Cerebellar lipids of 59-week versus 16-week-old C57BL/6NCrl mice

Cerebella were taken from male and female C57BL/6NCrl mice at 16 weeks, young adulthood, and at 59 weeks, late adulthood. The animals were perfused with saline before dissection to flush blood from the brain. Lipids were extracted with methanol and methyl tert-butyl ether and measured by reversed-phase liquid chromatography–mass spectrometry in negative ion mode.

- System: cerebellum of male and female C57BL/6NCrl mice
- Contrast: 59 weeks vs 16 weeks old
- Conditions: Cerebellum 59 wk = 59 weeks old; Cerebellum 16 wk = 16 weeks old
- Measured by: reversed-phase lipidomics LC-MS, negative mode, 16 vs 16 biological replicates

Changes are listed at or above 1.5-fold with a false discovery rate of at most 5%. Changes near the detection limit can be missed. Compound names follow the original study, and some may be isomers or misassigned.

Of 345 compounds tested, none was higher and 2 lower in “Cerebellum 59 wk” than in “Cerebellum 16 wk”.

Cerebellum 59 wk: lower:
PI 14:0_16:0: 5.7×, 16/16 agree, q=0.002; PI 16:0_16:1: 2.6×, 16/16 agree, q=0.04.

Both lipids that pass the test are phosphatidylinositols carrying saturated or monounsaturated chains (14:0, 16:0, 16:1), and both are lower at 59 weeks.